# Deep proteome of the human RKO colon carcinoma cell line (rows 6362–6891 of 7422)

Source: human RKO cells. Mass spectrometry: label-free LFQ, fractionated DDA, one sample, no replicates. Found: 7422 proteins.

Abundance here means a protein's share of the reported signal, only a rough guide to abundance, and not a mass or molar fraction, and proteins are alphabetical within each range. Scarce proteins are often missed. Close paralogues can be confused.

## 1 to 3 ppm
A0A2R8Y611
A8K7A4 (Methionine adenosyltransferase 2 subunit beta)
A8K8U3 (Calcium-transporting ATPase)
ACAT1
ACTN4
ACYP2 (Acylphosphatase-2)
ADARB1 (Double-stranded RNA-specific editase 1)
ADAT1 (tRNA-specific adenosine deaminase 1)
AEBP2 (Zinc finger protein AEBP2)
AFAP1 (Actin filament-associated protein 1)
AGA (N(4)-(beta-N-acetylglucosaminyl)-L-asparaginase)
AGGF1 (Angiogenic factor with G patch and FHA domains 1)
AGTPBP1 (Cytosolic carboxypeptidase 1)
AHCYL2 (Adenosylhomocysteinase 3)
ALG13 (UDP-N-acetylglucosamine transferase subunit ALG13)
ALKBH7 (Alpha-ketoglutarate-dependent dioxygenase alkB homolog 7, mitochondrial)
AMD1 (S-adenosylmethionine decarboxylase proenzyme)
ANGEL1 (Protein angel homolog 1)
ANKIB1 (Ankyrin repeat and IBR domain-containing protein 1)
ANO6 (Anoctamin-6)
AP5M1 (AP-5 complex subunit mu-1)
APBA3 (Amyloid-beta A4 precursor protein-binding family A member 3)
APEX2 (DNA-(apurinic or apyrimidinic site) endonuclease 2)
ARAF (Serine/threonine-protein kinase A-Raf)
ARFRP1 (ADP-ribosylation factor-related protein 1)
ARHGAP10 (Rho GTPase-activating protein 10)
ARL13B (ADP-ribosylation factor-like protein 13B)
ASPM (Abnormal spindle-like microcephaly-associated protein)
ATF2 (Cyclic AMP-dependent transcription factor ATF-2)
ATG4C (Cysteine protease ATG4C)
ATL1 (Atlastin-1)
AXIN1 (Axin-1)
B3GALNT1 (UDP-GalNAc:beta-1,3-N-acetylgalactosaminyltransferase 1)
B3GAT3 (Galactosylgalactosylxylosylprotein 3-beta-glucuronosyltransferase 3)
B3GNT2 (N-acetyllactosaminide beta-1,3-N-acetylglucosaminyltransferase 2)
B3KMG8 (cDNA FLJ10953 fis, clone PLACE1000380, highly similar to Zinc finger CCCH domain-containing protein 13)
B3KQ18 (Alpha-1,3-mannosyl-glycoprotein 2-beta-N-acetylglucosaminyltransferase)
B4DGR9 (Creatine kinase U-type, mitochondrial)
B4DI29 (cDNA FLJ60553, highly similar to G/T mismatch-specific thymine DNA glycosylase)
B4DLY4 (Aconitate hydratase, mitochondrial)
B4DM08 (Cytochrome c oxidase assembly factor 6 homolog)
B4E2K2 (cDNA FLJ55665, highly similar to A-kinase anchor protein 2)
B7Z582 (Annexin)
B7ZAI3 (cDNA, FLJ79197, highly similar to Origin recognition complex subunit 3)
BANP (Protein BANP)
BBX (HMG box transcription factor BBX)
BCAS3 (BCAS3 microtubule associated cell migration factor)
BCDIN3D (RNA 5'-monophosphate methyltransferase)
BCL2L2 (Bcl-2-like protein 2)
BEND7 (BEN domain-containing protein 7)
BICD1 (Protein bicaudal D homolog 1)
BRF2 (Transcription factor IIIB 50 kDa subunit)
BRIP1 (Fanconi anemia group J protein)
BRPF3 (Bromodomain and PHD finger-containing protein 3)
BTBD2 (BTB/POZ domain-containing protein 2)
C15orf39 (Uncharacterized protein C15orf39)
C19orf25 (UPF0449 protein C19orf25)
C1GALT1C1 (C1GALT1-specific chaperone 1)
C2orf72 (Uncharacterized protein C2orf72)
C9orf72 (Guanine nucleotide exchange factor C9orf72)
CADPS2 (Calcium-dependent secretion activator 2)
CAPN5 (Calpain-5)
CASP8AP2 (CASP8-associated protein 2)
CASTOR2 (Cytosolic arginine sensor for mTORC1 subunit 2)
CAV2 (Caveolin-2)
CC2D2A (Coiled-coil and C2 domain-containing protein 2A)
CCNT2 (Cyclin-T2)
CCNYL1 (Cyclin-Y-like protein 1)
CDC42EP2 (Cdc42 effector protein 2)
CDCA7 (Cell division cycle-associated protein 7)
CDK5RAP2 (CDK5 regulatory subunit-associated protein 2)
CEBPB (CCAAT/enhancer-binding protein beta)
CENPQ (Centromere protein Q)
CEP20 (Centrosomal protein 20)
CEP44 (Centrosomal protein of 44 kDa)
CEP55 (Centrosomal protein of 55 kDa)
CEP57 (Centrosomal protein of 57 kDa)
CEP72 (Centrosomal protein of 72 kDa)
CERCAM (Inactive glycosyltransferase 25 family member 3)
CFAP410 (Cilia- and flagella-associated protein 410)
CHCHD7 (Coiled-coil-helix-coiled-coil-helix domain-containing protein 7)
CHST12 (Carbohydrate sulfotransferase 12)
CKAP2L (Cytoskeleton-associated protein 2-like)
CLEC16A (Protein CLEC16A)
CLK2 (Dual specificity protein kinase CLK2)
CLSTN1 (Calsyntenin-1)
CMIP (C-Maf-inducing protein)
CNIH1 (Protein cornichon homolog 1)
CNST (Consortin)
CNTROB (Centrobin)
COP1 (E3 ubiquitin-protein ligase COP1)
COPZ2 (Coatomer subunit zeta-2)
COQ10B (Coenzyme Q-binding protein COQ10 homolog B, mitochondrial)
COQ4 (Ubiquinone biosynthesis protein COQ4 homolog, mitochondrial)
CPEB4 (Cytoplasmic polyadenylation element-binding protein 4)
CPLX1 (Complexin-1)
CPNE7 (Copine-7)
CRIPT (Cysteine-rich PDZ-binding protein)
CROT (Peroxisomal carnitine O-octanoyltransferase)
CRY2 (Cryptochrome-2)
CSNK1G2 (Casein kinase I isoform gamma-2)
CSPP1 (Centrosome and spindle pole-associated protein 1)
CXCL16 (C-X-C motif chemokine 16)
CYGB (Cytoglobin)
DAAM1 (Disheveled-associated activator of morphogenesis 1)
DALRD3 (DALR anticodon-binding domain-containing protein 3)
DAPK1 (Death-associated protein kinase 1)
DBF4 (Protein DBF4 homolog A)
DCAF12 (DDB1- and CUL4-associated factor 12)
DCAF4 (DDB1- and CUL4-associated factor 4)
DCP2 (m7GpppN-mRNA hydrolase)
DCTN5 (Dynactin subunit 5)
DCUN1D3 (DCN1-like protein 3)
DCUN1D4 (DCN1-like protein 4)
DENND1A (DENN domain-containing protein 1A)
DEPDC1B (DEP domain-containing protein 1B)
DESI2 (Deubiquitinase DESI2)
DGKH (Diacylglycerol kinase eta)
DNAH5 (Dynein axonemal heavy chain 5)
DNAJC6 (Auxilin)
DNTTIP1 (Deoxynucleotidyltransferase terminal-interacting protein 1)
DOCK8 (Dedicator of cytokinesis protein 8)
DOLK (Dolichol kinase)
DPH3 (Diphthamide biosynthesis protein 3)
DTX2 (Probable E3 ubiquitin-protein ligase DTX2)
DYNC2LI1 (Cytoplasmic dynein 2 light intermediate chain 1)
E2F6 (Transcription factor E2F6)
E4F1 (Transcription factor E4F1)
EBAG9 (Receptor-binding cancer antigen expressed on SiSo cells)
EFNB1 (Ephrin-B1)
ELOVL7 (Very long chain fatty acid elongase 7)
EME1 (Structure-specific endonuclease subunit EME1)
ENC1 (Ectoderm-neural cortex protein 1)
EPB41L4B (Band 4.1-like protein 4B)
ERO1B (ERO1-like protein beta)
EXTL2 (Exostosin-like 2)
EXTL3 (Exostosin-like 3)
FAM118A (Protein FAM118A)
FAM120B (Constitutive coactivator of peroxisome proliferator-activated receptor gamma)
FAM171A1 (Protein FAM171A1)
FAM204A (Protein FAM204A)
FAM219A (Protein FAM219A)
FANCB (Fanconi anemia group B protein)
FANCG (Fanconi anemia group G protein)
FBRS (Probable fibrosin-1)
FBXL12 (F-box/LRR-repeat protein 12)
FBXL16 (F-box/LRR-repeat protein 16)
FBXL3 (F-box/LRR-repeat protein 3)
FBXL4 (F-box/LRR-repeat protein 4)
FBXO4 (F-box only protein 4)
FBXO46 (F-box only protein 46)
FBXO9 (F-box only protein 9)
FBXW2 (F-box/WD repeat-containing protein 2)
FCF1 (rRNA-processing protein FCF1 homolog)
FCSK (L-fucose kinase)
FEM1A (Protein fem-1 homolog A)
FER (Tyrosine-protein kinase Fer)
FHIT (Bis(5'-adenosyl)-triphosphatase)
FIRRM (FIGNL1-interacting regulator of recombination and mitosis)
FITM2 (Acyl-coenzyme A diphosphatase FITM2)
FIZ1 (Flt3-interacting zinc finger protein 1)
FKBP7 (Peptidyl-prolyl cis-trans isomerase FKBP7)
FUNDC1 (FUN14 domain-containing protein 1)
GAL (Galanin peptides)
GALNT11 (Polypeptide N-acetylgalactosaminyltransferase 11)
GALNT3 (Polypeptide N-acetylgalactosaminyltransferase 3)
GAN (Gigaxonin)
GATAD1 (GATA zinc finger domain-containing protein 1)
GDPGP1 (GDP-D-glucose phosphorylase 1)
GET1 (Guided entry of tail-anchored proteins factor 1)
GID4 (Glucose-induced degradation protein 4 homolog)
GINM1 (Glycoprotein integral membrane protein 1)
GLRX2 (Glutaredoxin-2, mitochondrial)
GLT8D1 (Glycosyltransferase 8 domain-containing protein 1)
GMEB1 (Glucocorticoid modulatory element-binding protein 1)
GMEB2 (Glucocorticoid modulatory element-binding protein 2)
GNA15 (Guanine nucleotide-binding protein subunit alpha-15)
GNB5 (Guanine nucleotide-binding protein subunit beta-5)
GORAB (RAB6-interacting golgin)
GPANK1 (G patch domain and ankyrin repeat-containing protein 1)
GPBP1L1 (Vasculin-like protein 1)
GPRIN1 (G protein-regulated inducer of neurite outgrowth 1)
GRTP1 (Growth hormone-regulated TBC protein 1)
GSTCD (Glutathione S-transferase C-terminal domain-containing protein)
HELB (DNA helicase B)
HEMK2 (Methyltransferase HEMK2)
HEXIM2 (Protein HEXIM2)
HFE (Hereditary hemochromatosis protein)
HJURP (Holliday junction recognition protein)
HOMER2 (Homer protein homolog 2)
HOOK2 (Protein Hook homolog 2)
HSF2 (Heat shock factor protein 2)
ICE1 (Little elongation complex subunit 1)
ID1 (DNA-binding protein inhibitor ID-1)
IFT172 (Intraflagellar transport protein 172 homolog)
IFT43 (Intraflagellar transport protein 43 homolog)
IGFBP2 (Insulin-like growth factor-binding protein 2)
INO80B (INO80 complex subunit B)
INTS15 (Integrator complex subunit 15)
IQCB1 (IQ calmodulin-binding motif-containing protein 1)
ITFG1 (T-cell immunomodulatory protein)
ITGB1BP1 (Integrin beta-1-binding protein 1)
ITPKB (Inositol-trisphosphate 3-kinase B)
ITSN1 (Intersectin-1)
JADE2 (E3 ubiquitin-protein ligase Jade-2)
JAG2 (Protein jagged-2)
JOSD2 (Josephin-2)
JSRP1 (Junctional sarcoplasmic reticulum protein 1)
KANSL1 (KAT8 regulatory NSL complex subunit 1)
KATNBL1 (KATNB1-like protein 1)
KBTBD6 (Kelch repeat and BTB domain-containing protein 6)
KCTD10 (BTB/POZ domain-containing adapter for CUL3-mediated RhoA degradation protein 3)
KCTD2 (BTB/POZ domain-containing protein KCTD2)
KDM1B (Lysine-specific histone demethylase 2)
KDM6A (Lysine-specific demethylase 6A)
KIAA1191 (Putative monooxygenase p33MONOX)
KIAA1217 (Sickle tail protein homolog)
KLHL12 (Kelch-like protein 12)
KLHL20 (Kelch-like protein 20)
KLHL36 (Kelch-like protein 36)
KLHL9 (Kelch-like protein 9)
KMT5A (N-lysine methyltransferase KMT5A)
KNSTRN (Small kinetochore-associated protein)
LCOR (Ligand-dependent corepressor)
LHPP (Phospholysine phosphohistidine inorganic pyrophosphate phosphatase)
LIN9 (Protein lin-9 homolog)
LIPE (Hormone-sensitive lipase)
LMTK2 (Serine/threonine-protein kinase LMTK2)
LPGAT1 (Acyl-CoA:lysophosphatidylglycerol acyltransferase 1)
LRRC42 (Leucine-rich repeat-containing protein 42)
LRRC58 (Leucine-rich repeat-containing protein 58)
LRRC8C (Volume-regulated anion channel subunit LRRC8C)
LYRM1 (LYR motif-containing protein 1)
MAGI1 (Membrane-associated guanylate kinase, WW and PDZ domain-containing protein 1)
MAML1 (Mastermind-like protein 1)
MAPK6 (Mitogen-activated protein kinase 6)
MARCHF7 (E3 ubiquitin-protein ligase MARCHF7)
MBIP (MAP3K12-binding inhibitory protein 1)
MBLAC1 (Metallo-beta-lactamase domain-containing protein 1)
MCEE (Methylmalonyl-CoA epimerase, mitochondrial)
MDK (Midkine)
MDM2 (E3 ubiquitin-protein ligase Mdm2)
MDM4 (Protein Mdm4)
MED10 (Mediator of RNA polymerase II transcription subunit 10)
MED26 (Mediator of RNA polymerase II transcription subunit 26)
MED31 (Mediator of RNA polymerase II transcription subunit 31)
MGLL (Monoglyceride lipase)
MIB1 (E3 ubiquitin-protein ligase MIB1)
MKNK1 (MAP kinase-interacting serine/threonine-protein kinase 1)
MLXIP (MLX-interacting protein)
MLYCD (Malonyl-CoA decarboxylase, mitochondrial)
MND1 (Meiotic nuclear division protein 1 homolog)
MON1A (Vacuolar fusion protein MON1 homolog A)
MOSPD2 (Motile sperm domain-containing protein 2)
MPLKIP (M-phase-specific PLK1-interacting protein)
MPP2 (MAGUK p55 subfamily member 2)
MRFAP1 (MORF4 family-associated protein 1)
MRPL35 (Large ribosomal subunit protein bL35m)
MSANTD7 (Myb/SANT-like DNA-binding domain-containing protein 7)
MSL3/MSL3B (MSL complex subunit 3)
MTRF1 (Peptide chain release factor 1, mitochondrial)
MUS81 (Structure-specific endonuclease subunit MUS81)
MYBL2 (Myb-related protein B)
MYH7B (Myosin-7B)
MYO5B (Unconventional myosin-Vb)
N4BP2 (Nedd4 binding protein 2)
N4BP2L2 (NEDD4-binding protein 2-like 2)
N4BP3 (NEDD4-binding protein 3)
NAB1 (NGFI-A-binding protein 1)
NAGPA (N-acetylglucosamine-1-phosphodiester alpha-N-acetylglucosaminidase)
NAPB (Beta-soluble NSF attachment protein)
NAT9 (Alpha/beta-tubulin-N-acetyltransferase 9)
NATD1 (Protein NATD1)
NCOR1 (Nuclear receptor corepressor 1)
NEK1 (Serine/threonine-protein kinase Nek1)
NEK6 (Serine/threonine-protein kinase Nek6)
NEMP2 (Nuclear envelope integral membrane protein 2)
NHSL1 (NHS-like protein 1)
NIN (Ninein)
NPR1 (Atrial natriuretic peptide receptor 1)
NPRL2 (GATOR1 complex protein NPRL2)
NR2F2 (COUP transcription factor 2)
NRDE2 (Nuclear exosome regulator NRDE2)
NRM (Nurim)
NTAQ1 (Protein N-terminal glutamine amidohydrolase)
NUDT6 (Nucleoside diphosphate-linked moiety X motif 6)
OBSCN (Obscurin)
ODF2L (Protein BCAP)
OGFOD2 (2-oxoglutarate and iron-dependent oxygenase domain-containing protein 2)
OGFOD3 (2-oxoglutarate and iron-dependent oxygenase domain-containing protein 3)
PAN2 (PAN2-PAN3 deadenylation complex catalytic subunit PAN2)
PAXIP1 (PAX-interacting protein 1)
PCBD2 (Pterin-4-alpha-carbinolamine dehydratase 2)
PCMTD2 (Protein-L-isoaspartate O-methyltransferase domain-containing protein 2)
PDCD7 (Programmed cell death protein 7)
PDE3B (cGMP-inhibited 3',5'-cyclic phosphodiesterase 3B)
PEAK1 (Inactive tyrosine-protein kinase PEAK1)
PET117 (Protein PET117 homolog, mitochondrial)
PEX7 (Peroxisomal targeting signal 2 receptor)
PGBD1 (PiggyBac transposable element-derived protein 1)
PGGHG (Protein-glucosylgalactosylhydroxylysine glucosidase)
PHF1 (PHD finger protein 1)
PHF2 (Lysine-specific demethylase PHF2)
PHLDB1 (Pleckstrin homology-like domain family B member 1)
PHLPP1 (PH domain leucine-rich repeat-containing protein phosphatase 1)
PHYH (Phytanoyl-CoA dioxygenase, peroxisomal)
PIGN (GPI ethanolamine phosphate transferase 1)
PIGW (Glucosaminyl-phosphatidylinositol-acyltransferase PIGW)
PIMREG (Protein PIMREG)
PIP5K1C (Phosphatidylinositol 4-phosphate 5-kinase type-1 gamma)
PITPNM1 (Membrane-associated phosphatidylinositol transfer protein 1)
PLAU (Urokinase-type plasminogen activator)
PLEKHA1 (Pleckstrin homology domain-containing family A member 1)
PLSCR3 (Phospholipid scramblase 3)
PNPLA8 (Calcium-independent phospholipase A2-gamma)
POC1A (POC1 centriolar protein homolog A)
POC5 (Centrosomal protein POC5)
POLK (DNA polymerase kappa)
POLL (DNA polymerase lambda)
POM121 (Nuclear envelope pore membrane protein POM 121)
POMGNT2 (Protein O-linked-mannose beta-1,4-N-acetylglucosaminyltransferase 2)
PPFIA3 (Liprin-alpha-3)
PPIP5K1 (Inositol hexakisphosphate and diphosphoinositol-pentakisphosphate kinase 1)
PPP3R1 (Calcineurin subunit B type 1)
PRDM15 (PR domain zinc finger protein 15)
PROSER3 (Proline and serine rich 3)
PRR3 (Proline-rich protein 3)
PSMC3IP (Homologous-pairing protein 2 homolog)
PTBP2 (Polypyrimidine tract-binding protein 2)
PTGS1 (Prostaglandin G/H synthase 1)
PTP4A1 (Protein tyrosine phosphatase type IVA 1)
PTPN3 (Tyrosine-protein phosphatase non-receptor type 3)
PTTG1IP (Pituitary tumor-transforming gene 1 protein-interacting protein)
PUS10 (tRNA pseudouridine synthase Pus10)
PWWP3A (PWWP domain-containing DNA repair factor 3A)
Q59FK2 (Selenocysteine lyase)
Q59FK4 (Non-specific protein-tyrosine kinase)
RAB11FIP2 (Rab11 family-interacting protein 2)
RAB28 (Ras-related protein Rab-28)
RBM18 (Probable RNA-binding protein 18)
RBM23 (Probable RNA-binding protein 23)
RCOR2 (REST corepressor 2)
RECQL5 (ATP-dependent DNA helicase Q5)
REEP6 (Receptor expression-enhancing protein 6)
REL (Proto-oncogene c-Rel)
RFWD3 (E3 ubiquitin-protein ligase RFWD3)
RFXAP (Regulatory factor X-associated protein)
RGPD1/RGPD2 (RANBP2-like and GRIP domain-containing protein 1)
RGS19 (Regulator of G-protein signaling 19)
RGS4 (Regulator of G-protein signaling 4)
RHBDD1 (Rhomboid-related protein 4)
RHBDD3 (Rhomboid domain-containing protein 3)
RHOB (Rho-related GTP-binding protein RhoB)
RIC8B (Chaperone Ric-8B)
RIOK3 (Serine/threonine-protein kinase RIO3)
RMND5B (E3 ubiquitin-protein transferase RMND5B)
RNASEL (2-5A-dependent ribonuclease)
RNF10 (E3 ubiquitin-protein ligase RNF10)
RNF11 (RING finger protein 11)
RNF121 (E3 ubiquitin ligase RNF121)
RNF13 (E3 ubiquitin-protein ligase RNF13)
RNF167 (E3 ubiquitin-protein ligase RNF167)
RNF187 (E3 ubiquitin-protein ligase RNF187)
RNF216 (E3 ubiquitin-protein ligase RNF216)
RNF8 (E3 ubiquitin-protein ligase RNF8)
RPAIN (RPA-interacting protein)
RPUSD1 (RNA pseudouridylate synthase domain-containing protein 1)
RRAS (Ras-related protein R-Ras)
RUFY2 (RUN and FYVE domain-containing protein 2)
RUNX2 (Runt-related transcription factor 2)
RUSC1 (RUN and SH3 domain containing 1)
RWDD2B (RWD domain-containing protein 2B)
SARAF (Store-operated calcium entry-associated regulatory factor)
SCAND1 (SCAN domain-containing protein 1)
SCARF1 (Scavenger receptor class F member 1)
SCNM1 (Sodium channel modifier 1)
SDC4 (Syndecan-4)
SEC14L1 (SEC14-like protein 1)
SEC14L2 (SEC14-like protein 2)
SEC14L4 (SEC14-like protein 4)
SEC61G (Protein transport protein Sec61 subunit gamma)
SECISBP2L (Selenocysteine insertion sequence-binding protein 2-like)
SELENOF (Selenoprotein F)
SENP2 (Sentrin-specific protease 2)
SEPTIN5 (Septin-5)
SFMBT1 (Scm-like with four MBT domains protein 1)
SFR1 (Swi5-dependent recombination DNA repair protein 1 homolog)
SGMS2 (Phosphatidylcholine:ceramide cholinephosphotransferase 2)
SGO1 (Shugoshin 1)
SH2B1 (SH2B adapter protein 1)
SHANK2 (SH3 and multiple ankyrin repeat domains protein 2)
SIGIRR (Single Ig IL-1-related receptor)
SIK3 (Serine/threonine-protein kinase SIK3)
SINHCAF (SIN3-HDAC complex-associated factor)
SIX4 (Homeobox protein SIX4)
SLBP (Histone RNA hairpin-binding protein)
SLC15A3 (Solute carrier family 15 member 3)
SLC16A10 (Monocarboxylate transporter 10)
SLC18B1 (MFS-type transporter SLC18B1)
SLC19A2 (Thiamine transporter 1)
SLC25A28 (Mitoferrin-2)
SLC26A2 (Sulfate transporter)
SLC27A3 (Long-chain fatty acid transport protein 3)
SLC29A2 (Equilibrative nucleoside transporter 2)
SLC2A8 (Solute carrier family 2, facilitated glucose transporter member 8)
SLC30A5 (Proton-coupled zinc antiporter SLC30A5)
SLC35B3 (Adenosine 3'-phospho 5'-phosphosulfate transporter 2)
SLC43A1 (Large neutral amino acids transporter small subunit 3)
SLC9A8 (Sodium/hydrogen exchanger 8)
SLCO4A1 (Solute carrier organic anion transporter family member 4A1)
SLX4 (Structure-specific endonuclease subunit SLX4)
SNRNP48 (U11/U12 small nuclear ribonucleoprotein 48 kDa protein)
SNX11 (Sorting nexin-11)
SNX13 (Sorting nexin-13)
SP110 (Sp110 nuclear body protein)
SPACIA2 (Synoviocyte proliferation associated in collagen-induced arthritis 2)
SPATA2 (Spermatogenesis-associated protein 2)
SPATA33 (Spermatogenesis-associated protein 33)
SPRED1 (Sprouty-related, EVH1 domain-containing protein 1)
SPTA1 (Spectrin alpha chain, erythrocytic 1)
SRR (Serine racemase)
SRSF8 (Serine/arginine-rich splicing factor 8)
SS18L2 (SS18-like protein 2)
STARD3 (StAR-related lipid transfer protein 3)
STIL (SCL-interrupting locus protein)
STK35 (Serine/threonine-protein kinase 35)
STX1A (Syntaxin-1A)
STXBP4 (Syntaxin-binding protein 4)
SUOX (Sulfite oxidase, mitochondrial)
SUPT3H (Transcription initiation protein SPT3 homolog)
SURF1 (Surfeit locus protein 1)
SUV39H1 (Histone-lysine N-methyltransferase SUV39H1)
SYBU (Syntabulin)
SYNE3 (Nesprin-3)
TAF11 (Transcription initiation factor TFIID subunit 11)
TAF9B (Transcription initiation factor TFIID subunit 9B)
TAFAZZIN (Tafazzin)
TBC1D22B (TBC1 domain family member 22B)
TBC1D32 (Protein broad-minded)
TBPL1 (TATA box-binding protein-like 1)
TCEAL1 (Transcription elongation factor A protein-like 1)
TEAD3 (Transcriptional enhancer factor TEF-5)
TENT2 (Poly(A) RNA polymerase GLD2)
TFPT (TCF3 fusion partner)
TGFBR1 (TGF-beta receptor type-1)
THUMPD2 (U6 snRNA (guanine-N(2))-methyltransferase THUMPD2)
TIGD5 (Tigger transposable element-derived protein 5)
TM7SF3 (Transmembrane 7 superfamily member 3)
TMCO3 (Transmembrane and coiled-coil domain-containing protein 3)
TMEM131 (Transmembrane protein 131)
TMEM135 (Transmembrane protein 135)
TMEM14C (Transmembrane protein 14C)
TMEM168 (Transmembrane protein 168)
TMEM175 (Endosomal/lysosomal proton channel TMEM175)
TMEM62 (Transmembrane protein 62)
TNFAIP1 (BTB/POZ domain-containing adapter for CUL3-mediated RhoA degradation protein 2)
TNFAIP8 (Tumor necrosis factor alpha-induced protein 8)
TNKS (Poly [ADP-ribose] polymerase tankyrase-1)
TOP1MT (DNA topoisomerase I)
TOPORS (E3 ubiquitin-protein ligase Topors)
TOX2 (TOX high mobility group box family member 2)
TPGS1 (Tubulin polyglutamylase complex subunit 1)
TRAF3 (TNF receptor-associated factor 3)
TRAF5 (TNF receptor-associated factor 5)
TRAPPC13 (Trafficking protein particle complex subunit 13)
TRIM21 (E3 ubiquitin-protein ligase TRIM21)
TRIM36 (E3 ubiquitin-protein ligase TRIM36)
TRIM5 (Tripartite motif-containing protein 5)
TRIM59 (Tripartite motif-containing protein 59)
TROAP (Tastin)
TRPT1 (tRNA 2'-phosphotransferase 1)
TSKU (Tsukushi)
TSPAN9 (Tetraspanin-9)
TTMP (TPA-induced transmembrane protein)
TUT4 (Terminal uridylyltransferase 4)
TXNL4B (Thioredoxin-like protein 4B)
TYK2 (Non-receptor tyrosine-protein kinase TYK2)
UBALD1 (UBA-like domain-containing protein 1)
UBASH3B (Ubiquitin-associated and SH3 domain-containing protein B)
UBL3 (Ubiquitin-like protein 3)
UBN1 (Ubinuclein-1)
UBTD2 (Ubiquitin domain-containing protein 2)
UBXN8 (UBX domain-containing protein 8)
UMAD1 (UBAP1-MVB12-associated (UMA)-domain containing protein 1)
UNC13B (Protein unc-13 homolog B)
UQCC6 (Ubiquinol-cytochrome c reductase complex assembly factor 6)
USP12 (Ubiquitin carboxyl-terminal hydrolase 12)
USP30 (Ubiquitin carboxyl-terminal hydrolase 30)
USP33 (Ubiquitin carboxyl-terminal hydrolase 33)
USP40 (Ubiquitin carboxyl-terminal hydrolase 40)
VGLL4 (Transcription cofactor vestigial-like protein 4)
VLDLR (Very low-density lipoprotein receptor)
WASH6P (WAS protein family homolog 6)
WASHC2C (WASH complex subunit 2C)
WBP4 (WW domain-binding protein 4)
WDR41 (WD repeat domain 41)
ZBED4 (Zinc finger BED domain-containing protein 4)
ZBTB14 (Zinc finger and BTB domain-containing protein 14)
ZBTB2 (Zinc finger and BTB domain-containing protein 2)
ZBTB43 (Zinc finger and BTB domain-containing protein 43)
ZBTB45 (Zinc finger and BTB domain-containing protein 45)
ZC3H10 (Zinc finger CCCH domain-containing protein 10)
ZC3H12A (Endoribonuclease ZC3H12A)
ZC4H2 (Zinc finger C4H2 domain-containing protein)
ZCCHC10 (Zinc finger CCHC domain-containing protein 10)
ZCCHC2 (Zinc finger CCHC domain-containing protein 2)
ZCRB1 (Zinc finger CCHC-type and RNA-binding motif-containing protein 1)
ZDHHC20 (Palmitoyltransferase ZDHHC20)
ZDHHC4 (Palmitoyltransferase ZDHHC4)
ZFAND2B (AN1-type zinc finger protein 2B)
ZFP1 (Zinc finger protein 1 homolog)
ZFYVE21 (Zinc finger FYVE domain-containing protein 21)
ZFYVE9 (Zinc finger FYVE domain-containing protein 9)
ZMAT3 (Zinc finger matrin-type protein 3)
ZMIZ1 (Zinc finger MIZ domain-containing protein 1)
ZMYM1 (Zinc finger MYM-type protein 1)
ZNF16 (Zinc finger protein 16)
ZNF296 (Zinc finger protein 296)
ZNF385A (Zinc finger protein 385A)
ZNF410 (Zinc finger protein 410)
ZNF438 (Zinc finger protein 438)
ZNF503 (Zinc finger protein 503)
ZNF507 (Zinc finger protein 507)
ZNF511 (Zinc finger protein 511)
ZNF516 (Zinc finger protein 516)
ZNF526 (Zinc finger protein 526)
ZNF655 (Zinc finger protein 655)
ZNF696 (Zinc finger protein 696)
ZNF827 (Zinc finger protein 827)
ZNRF2 (E3 ubiquitin-protein ligase ZNRF2)